== clic1, Chloride intracellular channel protein in Xenopus tropicalis [A0A803KL94] ==

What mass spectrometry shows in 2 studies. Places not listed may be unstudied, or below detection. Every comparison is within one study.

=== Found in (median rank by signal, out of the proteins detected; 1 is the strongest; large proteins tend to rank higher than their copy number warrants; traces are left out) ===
* back skin	#170 of 2100 (1 study)
* toe tip	#320 of 2300 (1 study)
* toe tip with claw	#500 of 2100 (1 study)
* embryo	#490 of 1900 (1 study)

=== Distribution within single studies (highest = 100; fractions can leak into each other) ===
* back skin 100, toe tip 37, toe tip with claw 23

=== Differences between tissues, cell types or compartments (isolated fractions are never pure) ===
* Xenopus tropicalis | clawless outer toe tips vs back skin | 2.6-fold lower (n=3)
* Xenopus tropicalis | clawed inner toe tips vs back skin | 3.9-fold lower (n=3)